Fatty acids in mouse B16F10 melanoma tumors after SCD inhibitor with a low-oleic-acid diet versus vehicle with a high-oleic-acid diet

Mice with subcutaneous B16F10 melanoma tumors received one of two regimens. One was the stearoyl-CoA desaturase (SCD) inhibitor CAY10566 together with a low-oleic-acid diet based on coconut oil. The other was vehicle together with a high-oleic-acid diet based on sunflower oil. SCD converts saturated palmitic and stearic acids into the monounsaturated palmitoleic and oleic acids, so the combination is designed to cut off both the tumor's own production and the dietary supply of oleic acid.

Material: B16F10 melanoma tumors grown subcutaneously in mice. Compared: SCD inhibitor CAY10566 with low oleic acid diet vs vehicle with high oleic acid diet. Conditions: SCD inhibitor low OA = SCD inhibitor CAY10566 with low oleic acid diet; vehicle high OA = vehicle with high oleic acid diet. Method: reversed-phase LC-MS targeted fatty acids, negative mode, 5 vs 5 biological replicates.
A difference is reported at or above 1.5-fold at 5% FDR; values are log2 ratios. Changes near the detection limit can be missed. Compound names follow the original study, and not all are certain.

Of 8 compounds compared, none was higher and 2 lower in “SCD inhibitor low OA” than in “vehicle high OA”.

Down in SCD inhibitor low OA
Metabolite,Log2 fold change,Same direction in
FA 18:1,-2.1,5/5
FA 16:1,-1.6,5/5

Palmitoleic (16:1) and oleic (18:1) acids, the products of SCD, are lower under the combination, with the larger drop in oleic acid. Drug and diet both differ between the two groups, so this comparison alone cannot separate their contributions.